# CHLRE_02g144005v5, Uncharacterized protein, Chlamydomonas reinhardtii

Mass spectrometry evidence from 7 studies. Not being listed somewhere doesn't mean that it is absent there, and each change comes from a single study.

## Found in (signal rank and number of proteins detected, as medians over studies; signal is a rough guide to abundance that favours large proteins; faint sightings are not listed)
  cultured cells | #1400 of 3200 (6 studies, 760 to 1900)

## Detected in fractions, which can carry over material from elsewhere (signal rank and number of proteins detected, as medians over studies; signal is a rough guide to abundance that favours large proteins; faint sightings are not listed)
  cultured cells, extracellular vesicles | #330 of 1400 (1 study)

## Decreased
  high light for 24 h vs normal light — Chlamydomonas reinhardtii cells grown photoautotrophically in TP medium (strains CC-124, CC-125 and CC-4375 IFT46::YFP) — 2.2-fold (n=12)